CAR 16:3

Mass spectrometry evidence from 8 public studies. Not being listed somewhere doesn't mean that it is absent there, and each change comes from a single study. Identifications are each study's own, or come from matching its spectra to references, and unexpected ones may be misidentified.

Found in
• blood plasma (Rattus norvegicus) | 2 studies
• blood serum (Homo sapiens) | 1 study
• jejunum lumen (Homo sapiens) | 1 study
• brown adipose tissue (Mus musculus) | 1 study
• blood plasma (Mus musculus) | 1 study
• lung (Mus musculus) | 1 study
• blood serum (Rattus norvegicus) | 1 study
• hippocampus (Rattus norvegicus) | 1 study
• gastrocnemius muscle (Rattus norvegicus) | 1 study
• heart (Rattus norvegicus) | 1 study
• kidney (Rattus norvegicus) | 1 study
• lung (Rattus norvegicus) | 1 study
• liver (Rattus norvegicus) | 1 study
• brown adipose tissue (Rattus norvegicus) | 1 study
• white adipose tissue (Rattus norvegicus) | 1 study

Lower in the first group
• blood plasma of adult male F344 rats vs blood plasma of adult female F344 rats | male vs female, sedentary controls | 2.2x (n=5)
• heart of adult male F344 rats | 8 weeks of endurance training vs sedentary control | 1.9x (n=5)